Protein abundance in wild-type baker's yeast (BY4741) after 6 h of nitrogen starvation (rows 1–545 of 3821)

Wild-type Saccharomyces cerevisiae cells of the laboratory strain BY4741 were moved to medium lacking nitrogen for 6 hours, then lysed whole and their proteins measured. Nitrogen starvation is a classic trigger of autophagy in yeast, and these cells served as the reference in a study of how polyamines such as spermidine support the starvation response.

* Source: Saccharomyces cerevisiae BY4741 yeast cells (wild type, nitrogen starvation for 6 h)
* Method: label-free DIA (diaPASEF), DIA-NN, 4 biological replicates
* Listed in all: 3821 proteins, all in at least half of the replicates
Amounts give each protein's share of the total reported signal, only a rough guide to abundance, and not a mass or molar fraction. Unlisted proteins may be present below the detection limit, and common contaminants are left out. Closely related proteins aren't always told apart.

| Rank | Gene | Protein id | Abundance (%) |
| --- | --- | --- | --- |
| 1 | PGK1 | P00560 | 2.5 |
| 2 | ENO2 | P00925 | 1.9 |
| 3 | GPM1 | P00950 | 1.6 |
| 4 | TEF1 | P02994 | 1.4 |
| 5 | ADH1 | P00330 | 1.4 |
| 6 | SOD1 | P00445 | 1.3 |
| 7 | CDC19 | P00549 | 1.3 |
| 8 | PDC1 | P06169 | 1.2 |
| 9 | TPI1 | P00942 | 1.1 |
| 10 | ILV5 | P06168 | 0.92 |
| 11 | HSP12 | P22943 | 0.92 |
| 12 | RPS4A/RPS4B | P0CX35 | 0.88 |
| 13 | RPS15 | Q01855 | 0.86 |
| 14 | EFT1 | P32324 | 0.78 |
| 15 | RPL15A | P05748 | 0.77 |
| 16 | RPL12A/RPL12B | P0CX53 | 0.71 |
| 17 | RPS0B | P46654 | 0.71 |
| 18 | RPL1A/RPL1B | P0CX43 | 0.68 |
| 19 | RPS18A/RPS18B | P0CX55 | 0.65 |
| 20 | AHP1 | P38013 | 0.64 |
| 21 | RPP0 | P05317 | 0.6 |
| 22 | RPS16A/RPS16B | P0CX51 | 0.58 |
| 23 | RPS24A/RPS24B | P0CX31 | 0.58 |
| 24 | HTA1/HTA2 | P04911 | 0.57 |
| 25 | RPS19A/RPS19B | P07280 | 0.56 |
| 26 | RPS11A/RPS11B | P0CX47 | 0.56 |
| 27 | RPL34B/RPL34A | P40525 | 0.55 |
| 28 | RPS28B/RPS28A | P0C0X0 | 0.54 |
| 29 | SAH1 | P39954 | 0.51 |
| 30 | RPS2 | P25443 | 0.51 |
| 31 | ENO1 | P00924 | 0.5 |
| 32 | POR1 | P04840 | 0.48 |
| 33 | HHF1 | P02309 | 0.47 |
| 34 | TDH2 | P00358 | 0.47 |
| 35 | RPL19A/RPL19B | P0CX82 | 0.47 |
| 36 | ACT1 | P60010 | 0.47 |
| 37 | PGI1 | P12709 | 0.46 |
| 38 | RPS3 | P05750 | 0.45 |
| 39 | RPS13 | P05756 | 0.45 |
| 40 | RPS27A/RPS27B | P35997 | 0.45 |
| 41 | MET6 | P05694 | 0.43 |
| 42 | RPL2A/RPL2B | P0CX45 | 0.42 |
| 43 | TIF1 | P10081 | 0.42 |
| 44 | FBA1 | P14540 | 0.41 |
| 45 | ASC1 | P38011 | 0.41 |
| 46 | RPL20A/RPL20B | P0CX23 | 0.41 |
| 47 | CPR1 | P14832 | 0.4 |
| 48 | LEU1 | P07264 | 0.4 |
| 49 | RPL11A/RPL11B | P0C0W9 | 0.38 |
| 50 | RPS8A/RPS8B | P0CX39 | 0.38 |
| 51 | RPS10B/RPS10A | P46784 | 0.37 |
| 52 | RPL35A/RPL35B | P0CX84 | 0.37 |
| 53 | RPL10 | P41805 | 0.37 |
| 54 | ANB1/HYP2 | P19211 | 0.36 |
| 55 | GLN1 | P32288 | 0.36 |
| 56 | CDS1 | P38221 | 0.36 |
| 57 | RPS31 | P05759 | 0.35 |
| 58 | PMA1 | P05030 | 0.35 |
| 59 | TSA1 | P34760 | 0.34 |
| 60 | LSP1 | Q12230 | 0.33 |
| 61 | RPL3 | P14126 | 0.33 |
| 62 | RPL32 | P38061 | 0.32 |
| 63 | RPL25 | P04456 | 0.32 |
| 64 | RPL38 | P49167 | 0.31 |
| 65 | SSB1 | P11484 | 0.31 |
| 66 | SSA1 | P10591 | 0.31 |
| 67 | RPL23A/RPL23B | P0CX41 | 0.31 |
| 68 | RPL28 | P02406 | 0.31 |
| 69 | TEF4 | P36008 | 0.31 |
| 70 | PIL1 | P53252 | 0.3 |
| 71 | RPL18A/RPL18B | P0CX49 | 0.29 |
| 72 | TMA19 | P35691 | 0.29 |
| 73 | ARG1 | P22768 | 0.29 |
| 74 | SSA2 | P10592 | 0.27 |
| 75 | RPS5 | P26783 | 0.27 |
| 76 | RPL5 | P26321 | 0.27 |
| 77 | SAK1 | P38990 | 0.26 |
| 78 | ALD6 | P54115 | 0.26 |
| 79 | HHT1 | P61830 | 0.26 |
| 80 | RPS17A/RPS17B | P02407 | 0.26 |
| 81 | YEF3 | P16521 | 0.25 |
| 82 | RPL27A | P0C2H6 | 0.25 |
| 83 | GLT1 | Q12680 | 0.25 |
| 84 | RPS6A/RPS6B | P0CX37 | 0.25 |
| 85 | RPL7A | P05737 | 0.24 |
| 86 | FPR1 | P20081 | 0.24 |
| 87 | BAT1 | P38891 | 0.24 |
| 88 | PRB1 | P09232 | 0.24 |
| 89 | RPL6A | Q02326 | 0.23 |
| 90 | RPS7A | P26786 | 0.23 |
| 91 | RPL30 | P14120 | 0.23 |
| 92 | RPS12 | P48589 | 0.23 |
| 93 | VMA1 | P17255 | 0.23 |
| 94 | RPS20 | P38701 | 0.23 |
| 95 | HXK2 | P04807 | 0.22 |
| 96 | LEU4 | P06208 | 0.22 |
| 97 | RPS1B | P23248 | 0.21 |
| 98 | SSB2 | P40150 | 0.21 |
| 99 | RPL6B | P05739 | 0.21 |
| 100 | TAL1 | P15019 | 0.21 |
| 101 | IPP1 | P00817 | 0.21 |
| 102 | PSA1 | P41940 | 0.21 |
| 103 | VMA2 | P16140 | 0.21 |
| 104 | SHM2 | P37291 | 0.21 |
| 105 | HSP26 | P15992 | 0.2 |
| 106 | ATP2 | P00830 | 0.2 |
| 107 | HRQ1 | Q05549 | 0.2 |
| 108 | HSP104 | P31539 | 0.2 |
| 109 | RPS14A/RPS14B | P06367 | 0.19 |
| 110 | SBP1 | P10080 | 0.19 |
| 111 | ATP1 | P07251 | 0.19 |
| 112 | SSE1 | P32589 | 0.19 |
| 113 | RPL16B | P26785 | 0.19 |
| 114 | MBF1 | O14467 | 0.19 |
| 115 | HSC82 | P15108 | 0.19 |
| 116 | COF1 | Q03048 | 0.19 |
| 117 | HSP60 | P19882 | 0.19 |
| 118 | ASP3-2/ASP3-3/ASP3-4/… | P0CX77 | 0.18 |
| 119 | PST2 | Q12335 | 0.17 |
| 120 | EFB1 | P32471 | 0.17 |
| 121 | SSC1 | P0CS90 | 0.17 |
| 122 | LYS1 | P38998 | 0.17 |
| 123 | PFK2 | P16862 | 0.17 |
| 124 | TKL1 | P23254 | 0.17 |
| 125 | YGP1 | P38616 | 0.16 |
| 126 | PET9 | P18239 | 0.16 |
| 127 | FAS1 | P07149 | 0.16 |
| 128 | ERG20 | P08524 | 0.16 |
| 129 | RPS25B/RPS25A | P0C0T4 | 0.16 |
| 130 | GDH1 | P07262 | 0.16 |
| 131 | HOM2 | P13663 | 0.15 |
| 132 | CPA2 | P03965 | 0.15 |
| 133 | RPL26A | P05743 | 0.15 |
| 134 | ACO1 | P19414 | 0.15 |
| 135 | LYS12 | P40495 | 0.15 |
| 136 | RPS1A | P33442 | 0.15 |
| 137 | RPL26B | P53221 | 0.15 |
| 138 | STM1 | P39015 | 0.15 |
| 139 | ADK1 | P07170 | 0.15 |
| 140 | TDH1 | P00360 | 0.15 |
| 141 | RPS23A/RPS23B | P0CX29 | 0.15 |
| 142 | LYS9 | P38999 | 0.15 |
| 143 | TDH3 | P00359 | 0.14 |
| 144 | MMF1 | P40185 | 0.14 |
| 145 | GAP1 | P19145 | 0.14 |
| 146 | CYS4 | P32582 | 0.14 |
| 147 | CAM1 | P29547 | 0.14 |
| 148 | GND1 | P38720 | 0.14 |
| 149 | SEC53 | P07283 | 0.14 |
| 150 | RNR4 | P49723 | 0.14 |
| 151 | PDA1 | P16387 | 0.14 |
| 152 | HOM6 | P31116 | 0.14 |
| 153 | PEP4 | P07267 | 0.14 |
| 154 | PUB1 | P32588 | 0.14 |
| 155 | PFK1 | P16861 | 0.13 |
| 156 | CDC48 | P25694 | 0.13 |
| 157 | ADO1 | P47143 | 0.13 |
| 158 | GUS1 | P46655 | 0.13 |
| 159 | SMT3 | Q12306 | 0.13 |
| 160 | APE1 | P14904 | 0.13 |
| 161 | HOF1 | Q05080 | 0.13 |
| 162 | OLA1 | P38219 | 0.13 |
| 163 | PET10 | P36139 | 0.13 |
| 164 | RPS29A | P41057 | 0.13 |
| 165 | PBI2 | P0CT04 | 0.12 |
| 166 | ARG4 | P04076 | 0.12 |
| 167 | PAB1 | P04147 | 0.12 |
| 168 | ZEO1 | Q08245 | 0.12 |
| 169 | KAR2 | P16474 | 0.12 |
| 170 | FAS2 | P19097 | 0.12 |
| 171 | DPS1 | P04802 | 0.12 |
| 172 | GPP1 | P41277 | 0.12 |
| 173 | ACC1 | Q00955 | 0.12 |
| 174 | NTF2 | P33331 | 0.12 |
| 175 | HYR1 | P40581 | 0.12 |
| 176 | VMA4 | P22203 | 0.12 |
| 177 | ALD4 | P46367 | 0.12 |
| 178 | SSS1 | P35179 | 0.12 |
| 179 | ILV3 | P39522 | 0.12 |
| 180 | UGP1 | P32861 | 0.11 |
| 181 | EGD2 | P38879 | 0.11 |
| 182 | GPP2 | P40106 | 0.11 |
| 183 | GPD1 | Q00055 | 0.11 |
| 184 | CPS1 | P27614 | 0.11 |
| 185 | WTM1 | Q12363 | 0.11 |
| 186 | ADH3 | P07246 | 0.11 |
| 187 | HSP10 | P38910 | 0.11 |
| 188 | PDB1 | P32473 | 0.11 |
| 189 | PRX1 | P34227 | 0.11 |
| 190 | YRA1 | Q12159 | 0.1 |
| 191 | LYS21 | Q12122 | 0.1 |
| 192 | TPS1 | Q00764 | 0.1 |
| 193 | HIS1 | P00498 | 0.1 |
| 194 | COR1 | P07256 | 0.1 |
| 195 | GRS1 | P38088 | 0.1 |
| 196 | ABF2 | Q02486 | 0.099 |
| 197 | IDH2 | P28241 | 0.099 |
| 198 | IDH1 | P28834 | 0.099 |
| 199 | LAT1 | P12695 | 0.098 |
| 200 | ILV2 | P07342 | 0.097 |
| 201 | YNK1 | P36010 | 0.097 |
| 202 | RNR2 | P09938 | 0.097 |
| 203 | RPL16A | P26784 | 0.095 |
| 204 | EIS1 | Q05050 | 0.095 |
| 205 | THS1 | P04801 | 0.093 |
| 206 | GCV3 | P39726 | 0.093 |
| 207 | MRH1 | Q12117 | 0.092 |
| 208 | RPL17A | P05740 | 0.092 |
| 209 | PGM2 | P37012 | 0.091 |
| 210 | GLK1 | P17709 | 0.091 |
| 211 | SUB2 | Q07478 | 0.091 |
| 212 | BFR1 | P38934 | 0.091 |
| 213 | DUG1 | P43616 | 0.091 |
| 214 | LAP3 | Q01532 | 0.089 |
| 215 | YPL225W | Q08971 | 0.087 |
| 216 | YCP4 | P25349 | 0.087 |
| 217 | THR4 | P16120 | 0.086 |
| 218 | MRP8 | P35719 | 0.086 |
| 219 | RPL17B | P46990 | 0.086 |
| 220 | HSP82 | P02829 | 0.085 |
| 221 | NSR1 | P27476 | 0.084 |
| 222 | TYS1 | P36421 | 0.084 |
| 223 | ARG5,6 | Q01217 | 0.084 |
| 224 | YHI9 | P38765 | 0.083 |
| 225 | ABP1 | P15891 | 0.083 |
| 226 | BMH1 | P29311 | 0.082 |
| 227 | SSZ1 | P38788 | 0.082 |
| 228 | RPP2B | P02400 | 0.082 |
| 229 | NOP56 | Q12460 | 0.082 |
| 230 | CYS3 | P31373 | 0.082 |
| 231 | HRI1 | Q05905 | 0.081 |
| 232 | YDR341C | Q05506 | 0.08 |
| 233 | SPE3 | Q12074 | 0.08 |
| 234 | INO1 | P11986 | 0.079 |
| 235 | RIB4 | P50861 | 0.079 |
| 236 | YPT7 | P32939 | 0.079 |
| 237 | KRS1 | P15180 | 0.079 |
| 238 | TRR1 | P29509 | 0.079 |
| 239 | RRP5 | Q05022 | 0.078 |
| 240 | CIT1 | P00890 | 0.078 |
| 241 | FUR1 | P18562 | 0.078 |
| 242 | OAC1 | P32332 | 0.078 |
| 243 | SIS1 | P25294 | 0.078 |
| 244 | OYE2 | Q03558 | 0.077 |
| 245 | ALD5 | P40047 | 0.077 |
| 246 | ALA1 | P40825 | 0.077 |
| 247 | RHO1 | P06780 | 0.077 |
| 248 | ILS1 | P09436 | 0.077 |
| 249 | APE3 | P37302 | 0.076 |
| 250 | RPL37A | P49166 | 0.076 |
| 251 | SNU13 | P39990 | 0.076 |
| 252 | LYS20 | P48570 | 0.075 |
| 253 | STI1 | P15705 | 0.075 |
| 254 | AAT2 | P23542 | 0.075 |
| 255 | RTC3 | P38804 | 0.075 |
| 256 | UBA1 | P22515 | 0.075 |
| 257 | ERG6 | P25087 | 0.074 |
| 258 | FPR3 | P38911 | 0.073 |
| 259 | CPR3 | P25719 | 0.073 |
| 260 | RTN1 | Q04947 | 0.073 |
| 261 | TIF11 | P38912 | 0.072 |
| 262 | LYS2 | P07702 | 0.072 |
| 263 | RPP2A | P05319 | 0.072 |
| 264 | GCV1 | P48015 | 0.071 |
| 265 | SCP160 | P06105 | 0.07 |
| 266 | SAC6 | P32599 | 0.07 |
| 267 | RPS30A/RPS30B | P0CX33 | 0.069 |
| 268 | CCP1 | P00431 | 0.069 |
| 269 | TUB2 | P02557 | 0.068 |
| 270 | IDP1 | P21954 | 0.068 |
| 271 | CAF130 | P53280 | 0.068 |
| 272 | CTT1 | P06115 | 0.068 |
| 273 | ERG10 | P41338 | 0.068 |
| 274 | RPL8B | P29453 | 0.067 |
| 275 | ERG13 | P54839 | 0.067 |
| 276 | SES1 | P07284 | 0.067 |
| 277 | YPT1 | P01123 | 0.066 |
| 278 | TIF5 | P38431 | 0.066 |
| 279 | VPS30 | Q02948 | 0.066 |
| 280 | FAA1 | P30624 | 0.066 |
| 281 | RPS7B | P48164 | 0.065 |
| 282 | VPH1 | P32563 | 0.065 |
| 283 | ACS2 | P52910 | 0.064 |
| 284 | MIR1 | P23641 | 0.064 |
| 285 | CDC60 | P26637 | 0.064 |
| 286 | HMF1 | P40037 | 0.064 |
| 287 | RPL42A/RPL42B | P0CX27 | 0.063 |
| 288 | NPL3 | Q01560 | 0.063 |
| 289 | NPC2 | Q12408 | 0.063 |
| 290 | TIF6 | Q12522 | 0.063 |
| 291 | URA1 | P28272 | 0.063 |
| 292 | TRX2 | P22803 | 0.062 |
| 293 | GET3 | Q12154 | 0.062 |
| 294 | DED81 | P38707 | 0.062 |
| 295 | YMR226C | Q05016 | 0.062 |
| 296 | SBA1 | P28707 | 0.062 |
| 297 | QCR2 | P07257 | 0.062 |
| 298 | SHM1 | P37292 | 0.062 |
| 299 | YNL134C | P53912 | 0.062 |
| 300 | ADE12 | P80210 | 0.062 |
| 301 | YDJ1 | P25491 | 0.061 |
| 302 | SAM2 | P19358 | 0.061 |
| 303 | PDI1 | P17967 | 0.061 |
| 304 | YDL124W | Q07551 | 0.06 |
| 305 | SAR1 | P20606 | 0.06 |
| 306 | MSC1 | Q03104 | 0.06 |
| 307 | HMO1 | Q03973 | 0.06 |
| 308 | HIS4 | P00815 | 0.06 |
| 309 | PNC1 | P53184 | 0.06 |
| 310 | IMD4 | P50094 | 0.059 |
| 311 | YOP1 | Q12402 | 0.059 |
| 312 | LPD1 | P09624 | 0.059 |
| 313 | CPR6 | P53691 | 0.059 |
| 314 | YLR179C | Q06252 | 0.058 |
| 315 | VAS1 | P07806 | 0.058 |
| 316 | PRE8 | P23639 | 0.057 |
| 317 | RPN5 | Q12250 | 0.057 |
| 318 | CHC1 | P22137 | 0.057 |
| 319 | FUN12 | P39730 | 0.057 |
| 320 | ADE3 | P07245 | 0.057 |
| 321 | PRO2 | P54885 | 0.056 |
| 322 | GPH1 | P06738 | 0.056 |
| 323 | SAM1 | P10659 | 0.055 |
| 324 | LSC1 | P53598 | 0.055 |
| 325 | RPP1A | P05318 | 0.055 |
| 326 | GCD11 | P32481 | 0.055 |
| 327 | GDH2 | P33327 | 0.055 |
| 328 | SUI2 | P20459 | 0.055 |
| 329 | HOM3 | P10869 | 0.055 |
| 330 | SUP45 | P12385 | 0.055 |
| 331 | ARC1 | P46672 | 0.055 |
| 332 | RPL22A | P05749 | 0.054 |
| 333 | OM45 | P16547 | 0.054 |
| 334 | SGT2 | Q12118 | 0.054 |
| 335 | HSP78 | P33416 | 0.054 |
| 336 | SRV2 | P17555 | 0.053 |
| 337 | PHB1 | P40961 | 0.053 |
| 338 | GLN4 | P13188 | 0.053 |
| 339 | RIM1 | P32445 | 0.053 |
| 340 | CBF5 | P33322 | 0.053 |
| 341 | ARG3 | P05150 | 0.053 |
| 342 | ASN1 | P49089 | 0.053 |
| 343 | VMA8 | P32610 | 0.053 |
| 344 | ZWF1 | P11412 | 0.052 |
| 345 | ZUO1 | P32527 | 0.052 |
| 346 | MDH1 | P17505 | 0.052 |
| 347 | GUA1 | P38625 | 0.052 |
| 348 | PYP1 | P53981 | 0.052 |
| 349 | DDR48 | P18899 | 0.051 |
| 350 | MCR1 | P36060 | 0.051 |
| 351 | CAR1 | P00812 | 0.051 |
| 352 | RPL7B | Q12213 | 0.051 |
| 353 | HXK1 | P04806 | 0.051 |
| 354 | ATP17 | Q06405 | 0.05 |
| 355 | GRE3 | P38715 | 0.05 |
| 356 | TRP2 | P00899 | 0.05 |
| 357 | NCE102 | Q12207 | 0.05 |
| 358 | DAL5 | P15365 | 0.049 |
| 359 | SEC4 | P07560 | 0.049 |
| 360 | ETR1 | P38071 | 0.049 |
| 361 | YHR020W | P38708 | 0.049 |
| 362 | SEC27 | P41811 | 0.048 |
| 363 | ADE17 | P38009 | 0.048 |
| 364 | FRS1 | P15624 | 0.048 |
| 365 | GAS5 | Q08193 | 0.048 |
| 366 | MGE1 | P38523 | 0.048 |
| 367 | PRO3 | P32263 | 0.048 |
| 368 | UGA1 | P17649 | 0.048 |
| 369 | RET2 | P43621 | 0.048 |
| 370 | VMA5 | P31412 | 0.048 |
| 371 | RPL33A | P05744 | 0.048 |
| 372 | ARG7 | Q04728 | 0.047 |
| 373 | NOP58 | Q12499 | 0.047 |
| 374 | ADE1 | P27616 | 0.047 |
| 375 | ARO8 | P53090 | 0.047 |
| 376 | APA1 | P16550 | 0.047 |
| 377 | CLU1 | Q03690 | 0.047 |
| 378 | PRE6 | P40303 | 0.047 |
| 379 | NHP6A | P11632 | 0.046 |
| 380 | RPT3 | P33298 | 0.046 |
| 381 | GLR1 | P41921 | 0.046 |
| 382 | PRE9 | P23638 | 0.046 |
| 383 | TRP5 | P00931 | 0.046 |
| 384 | TIF35 | Q04067 | 0.046 |
| 385 | TOM40 | P23644 | 0.046 |
| 386 | VMA10 | P48836 | 0.045 |
| 387 | PMI40 | P29952 | 0.045 |
| 388 | ADE13 | Q05911 | 0.045 |
| 389 | PRE5 | P40302 | 0.045 |
| 390 | VMA13 | P41807 | 0.045 |
| 391 | RPL8A | P17076 | 0.045 |
| 392 | RPG1 | P38249 | 0.045 |
| 393 | IMD3 | P50095 | 0.045 |
| 394 | KGD1 | P20967 | 0.045 |
| 395 | SEC13 | Q04491 | 0.045 |
| 396 | ECM33 | P38248 | 0.045 |
| 397 | AIM17 | P23180 | 0.044 |
| 398 | GDI1 | P39958 | 0.044 |
| 399 | GUK1 | P15454 | 0.044 |
| 400 | ATP4 | P05626 | 0.044 |
| 401 | PAA1 | Q12447 | 0.044 |
| 402 | ARO3 | P14843 | 0.044 |
| 403 | ARP3 | P47117 | 0.044 |
| 404 | RVS161 | P25343 | 0.044 |
| 405 | SER1 | P33330 | 0.044 |
| 406 | NEW1 | Q08972 | 0.043 |
| 407 | AAC3 | P18238 | 0.043 |
| 408 | ARO1 | P08566 | 0.043 |
| 409 | TPS2 | P31688 | 0.043 |
| 410 | ARB1 | P40024 | 0.043 |
| 411 | BCY1 | P07278 | 0.043 |
| 412 | GRX1 | P25373 | 0.043 |
| 413 | PDC5 | P16467 | 0.043 |
| 414 | PRC1 | P00729 | 0.043 |
| 415 | URA2 | P07259 | 0.043 |
| 416 | BNA3 | P47039 | 0.042 |
| 417 | SER3 | P40054 | 0.042 |
| 418 | YPT52 | P36018 | 0.042 |
| 419 | FUM1 | P08417 | 0.042 |
| 420 | CLC1 | P17891 | 0.042 |
| 421 | ADE57 | P07244 | 0.042 |
| 422 | ARP2 | P32381 | 0.041 |
| 423 | ARO4 | P32449 | 0.041 |
| 424 | BAT2 | P47176 | 0.041 |
| 425 | YKT6 | P36015 | 0.041 |
| 426 | TUP1 | P16649 | 0.041 |
| 427 | HSP31 | Q04432 | 0.04 |
| 428 | SSE2 | P32590 | 0.04 |
| 429 | PHO88 | P38264 | 0.04 |
| 430 | TIF3 | P34167 | 0.04 |
| 431 | ILV1 | P00927 | 0.04 |
| 432 | GSP1 | P32835 | 0.04 |
| 433 | RPL31A | P0C2H8 | 0.04 |
| 434 | WRS1 | Q12109 | 0.039 |
| 435 | GVP36 | P40531 | 0.039 |
| 436 | TRP3 | P00937 | 0.039 |
| 437 | ARA1 | P38115 | 0.039 |
| 438 | ARO2 | P28777 | 0.039 |
| 439 | FRD1 | P32614 | 0.039 |
| 440 | PRT1 | P06103 | 0.039 |
| 441 | ARF1 | P11076 | 0.038 |
| 442 | ASN2 | P49090 | 0.038 |
| 443 | GAS1 | P22146 | 0.038 |
| 444 | BMH2 | P34730 | 0.038 |
| 445 | RPN2 | P32565 | 0.038 |
| 446 | MLC1 | P53141 | 0.038 |
| 447 | RPT5 | P33297 | 0.038 |
| 448 | RPL36B | O14455 | 0.038 |
| 449 | TY1A-H/TY1B-ER1/TY1B-GR3/… | P0C2I4 | 0.037 |
| 450 | TMT1 | P32643 | 0.037 |
| 451 | MDH3 | P32419 | 0.037 |
| 452 | ADE16 | P54113 | 0.037 |
| 453 | RPT6 | Q01939 | 0.037 |
| 454 | MNP1 | P53163 | 0.037 |
| 455 | DHH1 | P39517 | 0.037 |
| 456 | ACO2 | P39533 | 0.037 |
| 457 | RAS1 | P01119 | 0.036 |
| 458 | PRE3 | P38624 | 0.036 |
| 459 | AHA1 | Q12449 | 0.036 |
| 460 | SEC31 | P38968 | 0.036 |
| 461 | MET3 | P08536 | 0.036 |
| 462 | RTT101 | P47050 | 0.036 |
| 463 | HEK2 | P38199 | 0.036 |
| 464 | SOD2 | P00447 | 0.036 |
| 465 | NOP1 | P15646 | 0.036 |
| 466 | RPT1 | P33299 | 0.035 |
| 467 | SPF1 | P39986 | 0.035 |
| 468 | ADE6 | P38972 | 0.035 |
| 469 | DUR3 | P33413 | 0.035 |
| 470 | RVB1 | Q03940 | 0.035 |
| 471 | BDH1 | P39714 | 0.034 |
| 472 | DPM1 | P14020 | 0.034 |
| 473 | APE2 | P32454 | 0.034 |
| 474 | VPS1 | P21576 | 0.034 |
| 475 | POB3 | Q04636 | 0.034 |
| 476 | DYS1 | P38791 | 0.034 |
| 477 | RPN1 | P38764 | 0.034 |
| 478 | RPN9 | Q04062 | 0.034 |
| 479 | MES1 | P00958 | 0.034 |
| 480 | YMR315W | Q04869 | 0.034 |
| 481 | IMD2 | P38697 | 0.034 |
| 482 | PUP2 | P32379 | 0.034 |
| 483 | RPN7 | Q06103 | 0.033 |
| 484 | YPR1 | Q12458 | 0.033 |
| 485 | GFA1 | P14742 | 0.033 |
| 486 | TUF1 | P02992 | 0.033 |
| 487 | SEC21 | P32074 | 0.033 |
| 488 | MEF1 | P25039 | 0.033 |
| 489 | MIC10 | Q96VH5 | 0.032 |
| 490 | TAF14 | P35189 | 0.032 |
| 491 | OPI3 | P05375 | 0.032 |
| 492 | GCV2 | P49095 | 0.032 |
| 493 | PUT2 | P07275 | 0.032 |
| 494 | AIP1 | P46680 | 0.032 |
| 495 | RIB3 | Q99258 | 0.032 |
| 496 | SEC61 | P32915 | 0.032 |
| 497 | PAI3 | P01094 | 0.032 |
| 498 | YHM2 | Q04013 | 0.032 |
| 499 | CBR1 | P38626 | 0.031 |
| 500 | TIF4631 | P39935 | 0.031 |
| 501 | NIP1 | P32497 | 0.031 |
| 502 | KES1 | P35844 | 0.031 |
| 503 | DAK1 | P54838 | 0.031 |
| 504 | DLD3 | P39976 | 0.031 |
| 505 | ERG2 | P32352 | 0.031 |
| 506 | YCR102C/YLR460C | P25608 | 0.031 |
| 507 | TOH1 | P46992 | 0.031 |
| 508 | RPL39 | P04650 | 0.031 |
| 509 | HTS1 | P07263 | 0.031 |
| 510 | CRN1 | Q06440 | 0.031 |
| 511 | WBP1 | P33767 | 0.031 |
| 512 | URA5 | P13298 | 0.031 |
| 513 | VTC1 | P40046 | 0.03 |
| 514 | DCS1 | Q06151 | 0.03 |
| 515 | EHT1 | P38295 | 0.03 |
| 516 | RPN11 | P43588 | 0.03 |
| 517 | TFS1 | P14306 | 0.03 |
| 518 | GPR1 | Q12361 | 0.03 |
| 519 | HEM15 | P16622 | 0.03 |
| 520 | PRE7 | P23724 | 0.03 |
| 521 | KGD2 | P19262 | 0.03 |
| 522 | ATP5 | P09457 | 0.03 |
| 523 | URA6 | P15700 | 0.03 |
| 524 | DED1 | P06634 | 0.03 |
| 525 | FRS2 | P15625 | 0.03 |
| 526 | POM33 | Q12164 | 0.03 |
| 527 | SCS2 | P40075 | 0.03 |
| 528 | SLM2 | P53955 | 0.029 |
| 529 | YMR090W | Q04304 | 0.029 |
| 530 | INH1 | P01097 | 0.029 |
| 531 | RPT2 | P40327 | 0.029 |
| 532 | NPT1 | P39683 | 0.029 |
| 533 | ACB1 | P31787 | 0.029 |
| 534 | YMR099C | Q03161 | 0.029 |
| 535 | ZTA1 | P38230 | 0.029 |
| 536 | RVB2 | Q12464 | 0.029 |
| 537 | YMR196W | Q04336 | 0.028 |
| 538 | MAP1 | Q01662 | 0.028 |
| 539 | LYS4 | P49367 | 0.028 |
| 540 | GOR1 | P53839 | 0.028 |
| 541 | TOM70 | P07213 | 0.028 |
| 542 | CCT3 | P39077 | 0.028 |
| 543 | GLY1 | P37303 | 0.028 |
| 544 | HCR1 | Q05775 | 0.028 |
| 545 | GPD2 | P41911 | 0.028 |

Glycolytic enzymes (PGK1, ENO2, GPM1, CDC19, TPI1), the fermentative enzymes PDC1 and ADH1, translation elongation factors and ribosomal proteins lead the list, as expected for a yeast whole-cell lysate. The small stress protein HSP12 also ranks near the top, in keeping with starved cells. Values are each protein's share of the total measured signal, not absolute amounts.